## C1orf167 Uncharacterized protein C1orf167, Homo sapiens

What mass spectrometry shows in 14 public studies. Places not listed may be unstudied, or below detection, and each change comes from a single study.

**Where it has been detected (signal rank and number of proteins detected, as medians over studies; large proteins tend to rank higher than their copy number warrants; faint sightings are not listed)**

A2780 cells; no. 1800 of 7600 (2 studies, 570 to 2900)
hCMEC/D3 cells; no. 1400 of 3200 (1 study)
bone marrow plasma cells; no. 2600 of 5900 (1 study)
mature monocyte-derived dendritic cells (Homo sapiens with human herpesvirus 1); no. 2300 of 3800 (1 study)
HUVEC; no. 3100 of 6500 (1 study)
N/TERT-1 keratinocytes; no. 3600 of 6900 (1 study)
Ishikawa cells; no. 4000 of 6800 (1 study)
DAOY cells; no. 4100 of 7000 (1 study)
K029A cells; no. 4300 of 6300 (1 study)

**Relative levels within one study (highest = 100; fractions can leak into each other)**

A375 cells 100, RPMI-7951 cells 91, SH-4 cells 74, SK-MEL-1 cells 62, down to SK-MEL-3 cells 47

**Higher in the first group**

FAM134A/C double knockout vs wild type [day-12 induced neurons derived from human H9 embryonic stem cells]: 1.5x (n=3)

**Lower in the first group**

day 18 vs day 0 of neuronal induction, 2D culture [human ReNcell neural stem cells differentiated into neurons]: 1.7x (n=2)

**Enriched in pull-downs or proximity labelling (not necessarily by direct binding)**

nucleosome pull-down vs empty beads [streptavidin-bead pull-downs from human HEK293T cell lysate]: quantified only in nucleosome (n=3)
chromatosome (unmodified H1.2) pull-down vs empty beads [streptavidin-bead pull-downs from human HEK293T cell lysate]: quantified only in chromatosome unmodified (n=3)